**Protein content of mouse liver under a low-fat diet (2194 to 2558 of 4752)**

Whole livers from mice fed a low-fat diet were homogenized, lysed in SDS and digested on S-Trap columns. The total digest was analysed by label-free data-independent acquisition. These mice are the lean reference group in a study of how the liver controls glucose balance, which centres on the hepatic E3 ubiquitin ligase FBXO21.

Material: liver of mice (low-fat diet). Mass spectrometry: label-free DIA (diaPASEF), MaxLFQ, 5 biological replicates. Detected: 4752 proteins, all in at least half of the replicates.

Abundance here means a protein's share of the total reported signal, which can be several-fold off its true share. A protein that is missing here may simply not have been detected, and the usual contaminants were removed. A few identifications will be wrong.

| Rank | Gene | Protein name | Share (ppm) |
| --- | --- | --- | --- |
| 2194 | Oasl1 | 2'-5'-oligoadenylate synthase-like protein 1 | 42 |
| 2195 | Bet1 | BET1 homolog | 42 |
| 2196 | Krtcap2 | Dolichyl-diphosphooligosaccharide--protein glycosyltransferase subunit KCP2 | 42 |
| 2197 | Gna13 | Guanine nucleotide-binding protein subunit alpha-13 | 41 |
| 2198 | Taf6 | Transcription initiation factor TFIID subunit 6 | 41 |
| 2199 | Pex11b | Peroxisomal membrane protein 11B | 41 |
| 2200 | H2bc26 | Histone H2B type 3-B | 41 |
| 2201 | Clptm1l | Lipid scramblase CLPTM1L | 41 |
| 2202 | Tbcel | Tubulin-specific chaperone cofactor E-like protein | 41 |
| 2203 | Lgalsl | Galectin-related protein | 41 |
| 2204 | Aspscr1 | Tether containing UBX domain for GLUT4 | 41 |
| 2205 | Xrcc6 | X-ray repair cross-complementing protein 6 | 41 |
| 2206 | Slc22a30 |  | 41 |
| 2207 | Mtfp1 | Mitochondrial fission process protein 1 | 41 |
| 2208 | Eefsec | Selenocysteine-specific elongation factor | 41 |
| 2209 | Csrp3 | Cysteine and glycine-rich protein 3 | 41 |
| 2210 | Actl6a | Actin-like protein 6A | 41 |
| 2211 | Slc29a1 | Equilibrative nucleoside transporter 1 | 41 |
| 2212 | Pef1 | Peflin | 41 |
| 2213 | Igkc | Immunoglobulin kappa constant | 41 |
| 2214 | Rbp1 | Retinol-binding protein 1 | 41 |
| 2215 | Aldoc | Fructose-bisphosphate aldolase C | 41 |
| 2216 | Ank1 | Ankyrin-1 | 41 |
| 2217 | Cops8 | COP9 signalosome complex subunit 8 | 41 |
| 2218 | Abcc3 | ATP-binding cassette sub-family C member 3 | 41 |
| 2219 | Ddx39a | ATP-dependent RNA helicase DDX39A | 41 |
| 2220 | Ipo4 | Importin-4 | 41 |
| 2221 | Tmem259 | Membralin | 41 |
| 2222 | Strap | Serine-threonine kinase receptor-associated protein | 40 |
| 2223 | Lyn | Tyrosine-protein kinase Lyn | 40 |
| 2224 | Add3 | Gamma-adducin | 40 |
| 2225 | Irf3 | Interferon regulatory factor 3 | 40 |
| 2226 | Sf3a1 | Splicing factor 3A subunit 1 | 40 |
| 2227 | Mocos | Molybdenum cofactor sulfurase | 40 |
| 2228 | Get3 | ATPase GET3 | 40 |
| 2229 | Tmed5 | Transmembrane emp24 domain-containing protein 5 | 40 |
| 2230 | Slco2b1 | Solute carrier organic anion transporter family member 2B1 | 40 |
| 2231 | Galk2 | N-acetylgalactosamine kinase | 40 |
| 2232 | Elob | Elongin-B | 40 |
| 2233 | Atpaf2 | ATP synthase mitochondrial F1 complex assembly factor 2 | 40 |
| 2234 | Mlxipl | Carbohydrate-responsive element-binding protein | 40 |
| 2235 | Fdxr | NADPH:adrenodoxin oxidoreductase, mitochondrial | 40 |
| 2236 | Atp13a1 | Endoplasmic reticulum transmembrane helix translocase | 40 |
| 2237 | Ifih1 | Interferon-induced helicase C domain-containing protein 1 | 40 |
| 2238 | Rtn3 | Reticulon-3 | 40 |
| 2239 | Wdr11 | WD repeat-containing protein 11 | 40 |
| 2240 | Coq3 | Ubiquinone biosynthesis O-methyltransferase, mitochondrial | 40 |
| 2241 | Snapin | SNARE-associated protein Snapin | 40 |
| 2242 | Rbm3 | RNA-binding protein 3 | 40 |
| 2243 | Kif5b | Kinesin-1 heavy chain | 40 |
| 2244 | Dnajc13 | DnaJ heat shock protein family (Hsp40) member C13 | 40 |
| 2245 | Myg1 | MYG1 exonuclease | 40 |
| 2246 | Sec24b |  | 40 |
| 2247 | Fcsk | L-fucose kinase | 40 |
| 2248 | Parp1 |  | 40 |
| 2249 | Dpysl4 | Dihydropyrimidinase-related protein 4 | 39 |
| 2250 | Mat2b | Methionine adenosyltransferase 2 subunit beta | 39 |
| 2251 | Chp1 | Calcineurin B homologous protein 1 | 39 |
| 2252 | Vnn1 | Pantetheinase | 39 |
| 2253 | Mecp2 | Methyl-CpG-binding protein 2 | 39 |
| 2254 | Nop16 | Nucleolar protein 16 | 39 |
| 2255 | Trim56 | E3 ubiquitin-protein ligase TRIM56 | 39 |
| 2256 | Mid1ip1 | Mid1-interacting protein 1 | 39 |
| 2257 | Helz2 | 3'-5' exoribonuclease HELZ2 | 39 |
| 2258 | Rai14 | Ankycorbin | 39 |
| 2259 | Igha | Immunoglobulin heavy constant alpha | 39 |
| 2260 | Plxnb2 | Plexin-B2 | 39 |
| 2261 | Mrpl39 | Large ribosomal subunit protein mL39 | 39 |
| 2262 | Scamp1 | Secretory carrier-associated membrane protein 1 | 39 |
| 2263 | Gatm | Glycine amidinotransferase, mitochondrial | 39 |
| 2264 | Clpb | Mitochondrial disaggregase | 39 |
| 2265 | Lsm7 | U6 snRNA-associated Sm-like protein LSm7 | 39 |
| 2266 | Taok3 | Serine/threonine-protein kinase TAO3 | 39 |
| 2267 | Aqp9 | Aquaporin-9 | 39 |
| 2268 | Ints3 | Integrator complex subunit 3 | 39 |
| 2269 | Ppif | Peptidyl-prolyl cis-trans isomerase F, mitochondrial | 39 |
| 2270 | Lpcat3 | Lysophospholipid acyltransferase 5 | 39 |
| 2271 | Nqo1 | NAD(P)H dehydrogenase [quinone] 1 | 39 |
| 2272 | Fam114a2 | Protein FAM114A2 | 39 |
| 2273 | Ppp5c | Serine/threonine-protein phosphatase 5 | 39 |
| 2274 | Arpc1a | Actin-related protein 2/3 complex subunit 1A | 39 |
| 2275 | Ufsp2 | Ufm1-specific protease 2 | 39 |
| 2276 | Ptgs1 | Prostaglandin G/H synthase 1 | 39 |
| 2277 | Nub1 | NEDD8 ultimate buster 1 | 39 |
| 2278 | Pctp | Phosphatidylcholine transfer protein | 39 |
| 2279 | Dhrs11 | Dehydrogenase/reductase SDR family member 11 | 39 |
| 2280 | Ifitm3 | Interferon-induced transmembrane protein 3 | 39 |
| 2281 | Hnrnpr |  | 39 |
| 2282 | Xrn2 | 5'-3' exoribonuclease 2 | 39 |
| 2283 | Tstd1 | Thiosulfate sulfurtransferase (rhodanese)-like domain containing 1 | 39 |
| 2284 | Slco1a4 | Solute carrier organic anion transporter family member 1A4 | 39 |
| 2285 | Bgn | Biglycan | 39 |
| 2286 | Rapgef4 | Rap guanine nucleotide exchange factor 4 | 38 |
| 2287 | Lrrc41 | Leucine-rich repeat-containing protein 41 | 38 |
| 2288 | Nudt2 | Bis(5'-nucleosyl)-tetraphosphatase [asymmetrical] | 38 |
| 2289 | Dnajb4 | DnaJ homolog subfamily B member 4 | 38 |
| 2290 | Abi1 | Abl interactor 1 | 38 |
| 2291 | Usp24 | Ubiquitin carboxyl-terminal hydrolase 24 | 38 |
| 2292 | Prpf31 | U4/U6 small nuclear ribonucleoprotein Prp31 | 38 |
| 2293 | Csde1 | Cold shock domain-containing protein E1 | 38 |
| 2294 | Nme3 | Nucleoside diphosphate kinase 3 | 38 |
| 2295 | Diaph1 | Protein diaphanous homolog 1 | 38 |
| 2296 | Setd3 | Actin-histidine N-methyltransferase | 38 |
| 2297 | Mycbp | c-Myc-binding protein | 38 |
| 2298 | Pabpn1 | Polyadenylate-binding protein 2 | 38 |
| 2299 | Afdn | Afadin | 38 |
| 2300 | Sec62 | Translocation protein SEC62 | 38 |
| 2301 | Arl3 | ADP-ribosylation factor-like protein 3 | 38 |
| 2302 | Nrdc | Nardilysin | 38 |
| 2303 | Rbbp4 | Histone-binding protein RBBP4 | 38 |
| 2304 | Bag3 | BAG family molecular chaperone regulator 3 | 38 |
| 2305 | Sorbs2 | Sorbin and SH3 domain-containing protein 2 | 38 |
| 2306 | Tspan9 | Tetraspanin-9 | 38 |
| 2307 | Rbm14 | RNA-binding protein 14 | 38 |
| 2308 | M6pr | Cation-dependent mannose-6-phosphate receptor | 38 |
| 2309 | Igbp1 | Immunoglobulin-binding protein 1 | 38 |
| 2310 | Naa50 | N-alpha-acetyltransferase 50 | 38 |
| 2311 | Ero1b | ERO1-like protein beta | 38 |
| 2312 | Prps1 | Ribose-phosphate pyrophosphokinase 1 | 38 |
| 2313 | Snf8 | Vacuolar-sorting protein SNF8 | 38 |
| 2314 | Pfdn5 | Prefoldin subunit 5 | 38 |
| 2315 | Tgfbi | Transforming growth factor-beta-induced protein ig-h3 | 38 |
| 2316 | Ckap5 | Cytoskeleton-associated protein 5 | 38 |
| 2317 | Pgm3 | Phosphoacetylglucosamine mutase | 38 |
| 2318 | Enpp1 | Ectonucleotide pyrophosphatase/phosphodiesterase family member 1 | 38 |
| 2319 | Ap3d1 | AP-3 complex subunit delta-1 | 38 |
| 2320 | Pdk2 | [Pyruvate dehydrogenase (acetyl-transferring)] kinase isozyme 2, mitochondrial | 37 |
| 2321 | Serpinb6 | Serpin B6 | 37 |
| 2322 | Uba7 | Ubiquitin-like modifier-activating enzyme 7 | 37 |
| 2323 | Plbd2 | Putative phospholipase B-like 2 | 37 |
| 2324 | Srsf5 | Serine/arginine-rich splicing factor 5 | 37 |
| 2325 | Rhot1 | Mitochondrial Rho GTPase 1 | 37 |
| 2326 | Ppp1ca | Serine/threonine-protein phosphatase PP1-alpha catalytic subunit | 37 |
| 2327 | Sdf2 | Stromal cell-derived factor 2 | 37 |
| 2328 | Gbp2 | Guanylate-binding protein 2 | 37 |
| 2329 | Prpf40a | Pre-mRNA-processing factor 40 homolog A | 37 |
| 2330 | Htatip2 | Protein HTATIP2 | 37 |
| 2331 | Coro7 | Coronin-7 | 37 |
| 2332 | Tbc1d9b | TBC1 domain family member 9B | 37 |
| 2333 | Adpgk | ADP-dependent glucokinase | 37 |
| 2334 | Uchl5 | Ubiquitin carboxyl-terminal hydrolase isozyme L5 | 37 |
| 2335 | Hfe | Hereditary hemochromatosis protein homolog | 37 |
| 2336 | Serpinb9 |  | 37 |
| 2337 | Dctn1 | Dynactin subunit 1 | 37 |
| 2338 | Rcc1 | Regulator of chromosome condensation | 37 |
| 2339 | Ighv1-26 | Immunoglobulin heavy variable 1-26 | 37 |
| 2340 | Erbin | Erbin | 37 |
| 2341 | Selenop | Selenoprotein P | 37 |
| 2342 | Pex11g | Peroxisomal membrane protein 11C | 37 |
| 2343 | Esyt2 | Extended synaptotagmin-2 | 37 |
| 2344 | Selenof | Selenoprotein F | 37 |
| 2345 | Pex1 | Peroxisomal ATPase PEX1 | 37 |
| 2346 | Psme3 | Proteasome activator complex subunit 3 | 37 |
| 2347 | Sec23ip | SEC23-interacting protein | 37 |
| 2348 | Prorsd1 | Prolyl-tRNA synthetase associated domain-containing protein 1 | 37 |
| 2349 | Cyp4b1 | Cytochrome P450 4B1 | 37 |
| 2350 | Denr | Density-regulated protein | 37 |
| 2351 | Miga2 | Mitoguardin 2 | 36 |
| 2352 | Lamtor3 | Ragulator complex protein LAMTOR3 | 36 |
| 2353 | Uba5 | Ubiquitin-like modifier-activating enzyme 5 | 36 |
| 2354 | Map2k2 | Dual specificity mitogen-activated protein kinase kinase 2 | 36 |
| 2355 | Macf1 | Actin cross-linking family 7 | 36 |
| 2356 | Hnf1a | Hepatocyte nuclear factor 1-alpha | 36 |
| 2357 | Agt | Angiotensinogen | 36 |
| 2358 | Snrpa1 | U2 small nuclear ribonucleoprotein A' | 36 |
| 2359 | Vamp3 | Vesicle-associated membrane protein 3 | 36 |
| 2360 | Mrps11 | Small ribosomal subunit protein uS11m | 36 |
| 2361 | Pmvk | Phosphomevalonate kinase | 36 |
| 2362 | Ank3 | Ankyrin 3, epithelial | 36 |
| 2363 | Upf1 | Regulator of nonsense transcripts 1 | 36 |
| 2364 | Gnaq | Guanine nucleotide-binding protein G(q) subunit alpha | 36 |
| 2365 | Xpo7 | Exportin-7 | 36 |
| 2366 | Dynlrb1 | Dynein light chain roadblock-type 1 | 36 |
| 2367 | Ap2s1 | AP-2 complex subunit sigma | 36 |
| 2368 | Rin3 | Ras and Rab interactor 3 | 36 |
| 2369 | Parp3 | Protein mono-ADP-ribosyltransferase PARP3 | 36 |
| 2370 | Grb14 | Growth factor receptor-bound protein 14 | 36 |
| 2371 | Hook2 | Protein Hook homolog 2 | 36 |
| 2372 | Tor1aip2 | Torsin-1A-interacting protein 2 | 36 |
| 2373 | Dcaf8 | DDB1- and CUL4-associated factor 8 | 36 |
| 2374 | Gid8 | Glucose-induced degradation protein 8 homolog | 36 |
| 2375 | Guk1 | Guanylate kinase | 36 |
| 2376 | Sf3b4 | Splicing factor 3B subunit 4 | 36 |
| 2377 | Sarnp | SAP domain-containing ribonucleoprotein | 36 |
| 2378 | Stard5 | StAR-related lipid transfer protein 5 | 36 |
| 2379 | Hpgd | 15-hydroxyprostaglandin dehydrogenase [NAD(+)] | 36 |
| 2380 | Eif3d | Eukaryotic translation initiation factor 3 subunit D | 36 |
| 2381 | Pde2a | cGMP-dependent 3',5'-cyclic phosphodiesterase | 36 |
| 2382 | Pin1 | Peptidyl-prolyl cis-trans isomerase NIMA-interacting 1 | 36 |
| 2383 | Pgap1 | GPI inositol-deacylase | 36 |
| 2384 | Bsdc1 | BSD domain-containing protein 1 | 36 |
| 2385 | Mydgf | Myeloid-derived growth factor | 36 |
| 2386 | Sgta | Small glutamine-rich tetratricopeptide repeat-containing protein alpha | 36 |
| 2387 | Habp4 | Hyaluronic acid binding protein 4 | 35 |
| 2388 | Gtpbp1 | GTP-binding protein 1 | 35 |
| 2389 | Usp4 | Ubiquitin carboxyl-terminal hydrolase 4 | 35 |
| 2390 | Lrpap1 | Alpha-2-macroglobulin receptor-associated protein | 35 |
| 2391 | Ero1a | ERO1-like protein alpha | 35 |
| 2392 | Rhot2 | Mitochondrial Rho GTPase 2 | 35 |
| 2393 | Mtif2 | Translation initiation factor IF-2, mitochondrial | 35 |
| 2394 | Dennd10 | DENN domain-containing protein 10 | 35 |
| 2395 | Zc3h15 | Zinc finger CCCH domain-containing protein 15 | 35 |
| 2396 | Cad | Multifunctional protein CAD | 35 |
| 2397 | Cd1d1 | CD1d1 antigen | 35 |
| 2398 | Col18a1 | Collagen alpha-1(XVIII) chain | 35 |
| 2399 | Ube2z | Ubiquitin-conjugating enzyme E2 Z | 35 |
| 2400 | Tor1a | Torsin-1A | 35 |
| 2401 | Taco1 | Translational activator of cytochrome c oxidase 1 | 35 |
| 2402 | Dap | Death-associated protein 1 | 35 |
| 2403 | Mrpl15 | Large ribosomal subunit protein uL15m | 35 |
| 2404 | Fcgr2 | Low affinity immunoglobulin gamma Fc region receptor II | 35 |
| 2405 | Exosc2 | Exosome complex component RRP4 | 35 |
| 2406 | Ddx46 | Probable ATP-dependent RNA helicase DDX46 | 35 |
| 2407 | Sec16b | Protein transport protein Sec16B | 35 |
| 2408 | Opa3 | Optic atrophy 3 protein homolog | 35 |
| 2409 | Tymp | Thymidine phosphorylase | 35 |
| 2410 | Pnpt1 | Polyribonucleotide nucleotidyltransferase 1, mitochondrial | 35 |
| 2411 | Ighg2c | Immunoglobulin heavy constant gamma 2C | 35 |
| 2412 | Tnxb | Tenascin XB | 35 |
| 2413 | Rap1gds1 | Rap1 GTPase-GDP dissociation stimulator 1 | 35 |
| 2414 | Larp4 | La-related protein 4 | 35 |
| 2415 | Ndufaf1 | Complex I intermediate-associated protein 30, mitochondrial | 35 |
| 2416 | Arpc5l | Actin-related protein 2/3 complex subunit 5-like protein | 35 |
| 2417 | Fam98a | Protein FAM98A | 35 |
| 2418 | Pex16 | Peroxisomal membrane protein PEX16 | 35 |
| 2419 | Elac2 | Zinc phosphodiesterase ELAC protein 2 | 35 |
| 2420 | Arfgef1 | Brefeldin A-inhibited guanine nucleotide-exchange protein 1 | 35 |
| 2421 | Scarb1 | Scavenger receptor class B member 1 | 34 |
| 2422 | Prune1 | Exopolyphosphatase PRUNE1 | 34 |
| 2423 | Ttc39b | Tetratricopeptide repeat protein 39B | 34 |
| 2424 | Pitpnb |  | 34 |
| 2425 | Arsa | Arylsulfatase A | 34 |
| 2426 | Timmdc1 | Complex I assembly factor TIMMDC1, mitochondrial | 34 |
| 2427 | Tars3 | Threonine--tRNA ligase 2, cytoplasmic | 34 |
| 2428 | Plcb3 | 1-phosphatidylinositol 4,5-bisphosphate phosphodiesterase beta-3 | 34 |
| 2429 | Asrgl1 | Isoaspartyl peptidase/L-asparaginase | 34 |
| 2430 | Zbtb8os | Protein archease | 34 |
| 2431 | Mob4 | MOB-like protein phocein | 34 |
| 2432 | Mrpl21 | Large ribosomal subunit protein bL21m | 34 |
| 2433 | Larp1b | La ribonucleoprotein 1B | 34 |
| 2434 | Pdcd5 | Programmed cell death protein 5 | 34 |
| 2435 | Rnf213 | E3 ubiquitin-protein ligase RNF213 | 34 |
| 2436 | Gstp3 |  | 34 |
| 2437 | Pdp2 | [Pyruvate dehydrogenase [acetyl-transferring]]-phosphatase 2, mitochondrial | 34 |
| 2438 | Clcc1 | Chloride channel CLIC-like protein 1 | 34 |
| 2439 | Stx7 | Syntaxin-7 | 34 |
| 2440 | Lrrc47 | Leucine-rich repeat-containing protein 47 | 34 |
| 2441 | Sra1 | Steroid receptor RNA activator 1 | 34 |
| 2442 | Cul1 | Cullin-1 | 34 |
| 2443 | Cstf3 | Cleavage stimulation factor subunit 3 | 34 |
| 2444 | Scamp3 | Secretory carrier-associated membrane protein 3 | 34 |
| 2445 | Rmnd1 | Required for meiotic nuclear division protein 1 homolog | 34 |
| 2446 | Ube2g1 | Ubiquitin-conjugating enzyme E2 G1 | 34 |
| 2447 | Rbm25 | RNA-binding protein 25 | 34 |
| 2448 | Snx3 | Sorting nexin-3 | 34 |
| 2449 | Mme | Neprilysin | 34 |
| 2450 | Mipep | Mitochondrial intermediate peptidase | 34 |
| 2451 | Rnps1 | RNA-binding protein with serine-rich domain 1 | 34 |
| 2452 | Lrrc40 | Leucine-rich repeat-containing protein 40 | 34 |
| 2453 | Stxbp3 | Syntaxin-binding protein 3 | 34 |
| 2454 | Nt5c2 | Cytosolic purine 5'-nucleotidase | 34 |
| 2455 | Ruvbl1 | RuvB-like 1 | 34 |
| 2456 | Myd88 | Myeloid differentiation primary response protein MyD88 | 34 |
| 2457 | Timm29 | Mitochondrial import inner membrane translocase subunit Tim29 | 34 |
| 2458 | Akt2 | RAC-beta serine/threonine-protein kinase | 34 |
| 2459 | Mrpl37 | Large ribosomal subunit protein mL37 | 34 |
| 2460 | Prkab1 | 5'-AMP-activated protein kinase subunit beta-1 | 34 |
| 2461 | Cops6 | COP9 signalosome complex subunit 6 | 34 |
| 2462 | Mrps23 | Small ribosomal subunit protein mS23 | 34 |
| 2463 | Creld1 | Protein disulfide isomerase Creld1 | 34 |
| 2464 | Nmt2 | Glycylpeptide N-tetradecanoyltransferase 2 | 33 |
| 2465 | Washc4 | WASH complex subunit 4 | 33 |
| 2466 | Wasl | Actin nucleation-promoting factor WASL | 33 |
| 2467 | Crkl | Crk-like protein | 33 |
| 2468 | Pam16 | Mitochondrial import inner membrane translocase subunit TIM16 | 33 |
| 2469 | Ppip5k2 | Inositol hexakisphosphate and diphosphoinositol-pentakisphosphate kinase | 33 |
| 2470 | Phka2 | Phosphorylase b kinase regulatory subunit alpha, liver isoform | 33 |
| 2471 | Eif2s3y | Eukaryotic translation initiation factor 2 subunit 3, Y-linked | 33 |
| 2472 | Tpm2 | Tropomyosin beta chain | 33 |
| 2473 | Cldn3 | Claudin-3 | 33 |
| 2474 | Srrm1 | Serine/arginine repetitive matrix protein 1 | 33 |
| 2475 | Csnk1a1 | Casein kinase I isoform alpha | 33 |
| 2476 | Slc25a46 | Mitochondrial outer membrane protein SLC25A46 | 33 |
| 2477 | Rufy1 | RUN and FYVE domain-containing protein 1 | 33 |
| 2478 | Pex13 | Peroxisomal membrane protein PEX13 | 33 |
| 2479 | Mms19 | MMS19 nucleotide excision repair protein homolog | 33 |
| 2480 | Ermp1 | Endoplasmic reticulum metallopeptidase 1 | 33 |
| 2481 | Ist1 | IST1 homolog | 33 |
| 2482 | Sco2 | Protein SCO2 homolog, mitochondrial | 33 |
| 2483 | Serpind1 | Heparin cofactor 2 | 33 |
| 2484 | Acot11 | Acyl-coenzyme A thioesterase 11 | 33 |
| 2485 | Abcf1 | ATP-binding cassette sub-family F member 1 | 33 |
| 2486 | Mrpl23 | Large ribosomal subunit protein uL23m | 33 |
| 2487 | Slc25a23 | Mitochondrial adenyl nucleotide antiporter SLC25A23 | 33 |
| 2488 | Arhgef10l | Rho guanine nucleotide exchange factor 10-like protein | 33 |
| 2489 | Eny2 | Transcription and mRNA export factor ENY2 | 33 |
| 2490 | Enpp3 | Ectonucleotide pyrophosphatase/phosphodiesterase family member 3 | 33 |
| 2491 | Mapre3 | Microtubule-associated protein RP/EB family member 3 | 33 |
| 2492 | Slc25a51 | Mitochondrial nicotinamide adenine dinucleotide transporter SLC25A51 | 33 |
| 2493 | Retreg3 | Reticulophagy regulator 3 | 33 |
| 2494 | Atxn10 | Ataxin-10 | 33 |
| 2495 | Pald1 | Paladin | 33 |
| 2496 | Ambp | Protein AMBP | 33 |
| 2497 | Erh | Enhancer of rudimentary homolog | 33 |
| 2498 | Krt7 | Keratin, type II cytoskeletal 7 | 33 |
| 2499 | Pin4 | Peptidyl-prolyl cis-trans isomerase NIMA-interacting 4 | 33 |
| 2500 | Cnpy4 | Protein canopy homolog 4 | 33 |
| 2501 | Synj2bp | Synaptojanin-2-binding protein | 33 |
| 2502 | Clmn | Calmin | 33 |
| 2503 | Golph3 | Golgi phosphoprotein 3 | 32 |
| 2504 | Commd1 | COMM domain-containing protein 1 | 32 |
| 2505 | Ap2a1 | AP-2 complex subunit alpha-1 | 32 |
| 2506 | Stard4 |  | 32 |
| 2507 | Nckap1 | Nck-associated protein 1 | 32 |
| 2508 | Armc1 | Armadillo repeat-containing protein 1 | 32 |
| 2509 | Vps36 | Vacuolar protein-sorting-associated protein 36 | 32 |
| 2510 | Acsl4 | Long-chain-fatty-acid--CoA ligase 4 | 32 |
| 2511 | Chd4 | Chromodomain-helicase-DNA-binding protein 4 | 32 |
| 2512 | C8b | Complement component C8 beta chain | 32 |
| 2513 | Igtp | Immunity-related GTPase family M protein 3 | 32 |
| 2514 | Ctsf | Cathepsin F | 32 |
| 2515 | Papss1 | Bifunctional 3'-phosphoadenosine 5'-phosphosulfate synthase 1 | 32 |
| 2516 | Plin5 | Perilipin-5 | 32 |
| 2517 | Srrt | Serrate RNA effector molecule homolog | 32 |
| 2518 | Paqr9 | Membrane progesterone receptor epsilon | 32 |
| 2519 | Esrp2 | Epithelial splicing regulatory protein 2 | 32 |
| 2520 | Cxadr | Coxsackievirus and adenovirus receptor homolog | 32 |
| 2521 | Rbm8a | RNA-binding protein 8A | 32 |
| 2522 | Mrpl53 | Large ribosomal subunit protein mL53 | 32 |
| 2523 | Ube4b | Ubiquitin conjugation factor E4 B | 32 |
| 2524 | Mgst3 | Glutathione S-transferase 3, mitochondrial | 32 |
| 2525 | Dnajc22 | DnaJ homolog subfamily C member 22 | 32 |
| 2526 | Arhgef1 | Rho guanine nucleotide exchange factor 1 | 32 |
| 2527 | Rps29 | Small ribosomal subunit protein uS14 | 32 |
| 2528 | Ppil1 | Peptidyl-prolyl cis-trans isomerase-like 1 | 32 |
| 2529 | Bola2 | BolA-like protein 2 | 32 |
| 2530 | Pcdh1 | Protocadherin 1 | 32 |
| 2531 | Pxn | Paxillin | 32 |
| 2532 | Pygb | Glycogen phosphorylase, brain form | 32 |
| 2533 | Rnase4 | Ribonuclease 4 | 32 |
| 2534 | Trappc4 | Trafficking protein particle complex subunit 4 | 32 |
| 2535 | Tbca | Tubulin-specific chaperone A | 32 |
| 2536 | Sh3glb2 | Endophilin-B2 | 31 |
| 2537 | Nudt5 | ADP-sugar pyrophosphatase | 31 |
| 2538 | Srek1 | Splicing regulatory glutamine/lysine-rich protein 1 | 31 |
| 2539 | Mylk | Myosin light chain kinase, smooth muscle | 31 |
| 2540 | Nat2 | Arylamine N-acetyltransferase 2 | 31 |
| 2541 | Sorbs1 | Sorbin and SH3 domain containing 1 | 31 |
| 2542 | Bin1 | Myc box-dependent-interacting protein 1 | 31 |
| 2543 | Ubr3 | E3 ubiquitin-protein ligase UBR3 | 31 |
| 2544 | Dolpp1 | Dolichyldiphosphatase 1 | 31 |
| 2545 | Dcn | Decorin | 31 |
| 2546 | Bub3 | Mitotic checkpoint protein BUB3 | 31 |
| 2547 | Thop1 | Thimet oligopeptidase | 31 |
| 2548 | Myh14 | Myosin-14 | 31 |
| 2549 | Glb1 | Beta-galactosidase | 31 |
| 2550 | Ubqln1 | Ubiquilin-1 | 31 |
| 2551 | Parvb | Beta-parvin | 31 |
| 2552 | Farp1 | FERM, ARHGEF and pleckstrin domain-containing protein 1 | 31 |
| 2553 | S100a10 | Protein S100-A10 | 31 |
| 2554 | Fkbp5 | Peptidyl-prolyl cis-trans isomerase FKBP5 | 31 |
| 2555 | Cd2ap | CD2-associated protein | 31 |
| 2556 | Eif1a | Eukaryotic translation initiation factor 4C | 31 |
| 2557 | Dnm3 | Dynamin-3 | 31 |
| 2558 | Snx9 | Sorting nexin-9 | 31 |